== TXNL1 – Thioredoxin like 1 in Canis lupus ==

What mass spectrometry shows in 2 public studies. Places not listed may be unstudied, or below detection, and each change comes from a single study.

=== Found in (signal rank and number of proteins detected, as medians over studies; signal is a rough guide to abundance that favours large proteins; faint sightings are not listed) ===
* endothelial colony-forming cells — no. 820 of 7200 (1 study)

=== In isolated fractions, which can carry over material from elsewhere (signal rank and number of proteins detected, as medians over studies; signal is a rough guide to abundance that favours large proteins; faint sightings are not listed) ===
* jejunum, mucus — no. 940 of 3500 (1 study)
* duodenum, mucus — no. 930 of 3300 (1 study)